Title: Drosophila melanogaster Arms Ankyrin repeat-rich membrane spanning, isoform U

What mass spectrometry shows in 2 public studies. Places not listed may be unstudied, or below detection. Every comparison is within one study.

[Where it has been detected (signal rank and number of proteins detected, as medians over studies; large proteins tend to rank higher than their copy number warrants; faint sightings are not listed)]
  prepupa; #2200 of 6900 (1 study)
  larva; #2100 of 5000 (1 study)

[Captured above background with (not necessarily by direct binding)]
  anti-GFP pull-downs from Drosophila S2 cells vs anti-GFP pull-downs from Drosophila S2 cells expressing GFP | detour:GFP pull-down vs GFP alone | quantified only in detour:GFP (n=3)